# Chlorocebus sabaeus ZFC3H1 Zinc finger C3H1-type containing

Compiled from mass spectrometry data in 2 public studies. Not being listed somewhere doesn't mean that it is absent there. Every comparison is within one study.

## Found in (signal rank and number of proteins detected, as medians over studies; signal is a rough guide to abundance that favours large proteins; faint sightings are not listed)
• Vero E6 cells — #3600 of 6100 (1 study)
• Vero E6 cells (Chlorocebus sabaeus with Severe acute respiratory syndrome coronavirus 2) — #3700 of 6100 (1 study)
• COS-7 cells — #4800 of 7900 (1 study)